## AIPP3 (ASI1-immunoprecipitated protein 3) in Arabidopsis thaliana

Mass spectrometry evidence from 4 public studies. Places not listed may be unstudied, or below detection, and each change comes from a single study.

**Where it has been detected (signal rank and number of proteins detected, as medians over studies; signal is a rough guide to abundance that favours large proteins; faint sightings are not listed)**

- whole plant  rank 3500 of 10000 (1 study)
- seed  rank 4600 of 7800 (1 study)

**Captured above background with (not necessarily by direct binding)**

- biotin-labelled streptavidin pull-downs from transgenic Arabidopsis thaliana seedlings expressing nuclear TurboID-YFP; histone H2B-TurboID pull-down vs nuclear TurboID-YFP control: 5.2x (n=3)

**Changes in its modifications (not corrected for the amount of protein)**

- S11 phosphorylation (Q8RXT5): Arabidopsis thaliana suspension cell cultures; phosphite vs phosphate-starved: 2.5x lower (n=3)
- S12 phosphorylation (Q8RXT5): Arabidopsis thaliana suspension cell cultures; phosphite vs phosphate-starved: 2.6x lower (n=3)